== PE O-16:0_22:1 ==

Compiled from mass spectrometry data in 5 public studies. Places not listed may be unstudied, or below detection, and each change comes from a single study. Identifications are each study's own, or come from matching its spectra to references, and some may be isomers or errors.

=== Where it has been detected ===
- A549 cells (Homo sapiens)	2 studies
- A549 cells (Homo sapiens with Rickettsia parkeri)	1 study
- MCF-7 cells (Homo sapiens)	1 study
- MIA PaCa-2 cells (Homo sapiens)	1 study
- bone marrow-derived macrophages (Mus musculus)	1 study

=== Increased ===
- bone marrow-derived macrophages from male C57BL/6J mice | TLR2 ligand (48 h) vs untreated | 2.2-fold (n=4)
- bone marrow-derived macrophages from male C57BL/6J mice | TLR7 ligand (48 h) vs untreated | 2.4-fold (n=4)
- bone marrow-derived macrophages from male C57BL/6J mice | TLR9 ligand (48 h) vs untreated | 2.7-fold (n=4)
- bone marrow-derived macrophages differentiated in culture from C57BL/6J mice | TLR2 ligand (48 h) vs untreated | 1.9-fold (n=4)
- bone marrow-derived macrophages differentiated in culture from C57BL/6J mice | TLR7 ligand (48 h) vs untreated | 2.2-fold (n=4)
- bone marrow-derived macrophages differentiated in culture from C57BL/6J mice | TLR9 ligand (48 h) vs untreated | 1.8-fold (n=4)
- bone marrow-derived macrophages from C57BL/6J mice | TLR3 ligand (48 h) vs untreated, TRIF knockout | 1.6-fold (n=4)

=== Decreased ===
- human A549 lung cancer cells with doxycycline-inducible NRF2 shRNA and rescue construct | doxycycline vs no doxycycline, NRF2 Neh4,5 mutant construct | 1.5-fold (n=4)
- bone marrow-derived macrophages from male C57BL/6J mice | acetylated LDL preload vs untreated | quantified only in untreated (n=4)
- bone marrow-derived macrophages differentiated in culture from C57BL/6J mice | TLR3 ligand (48 h) vs untreated | 1.7-fold (n=4)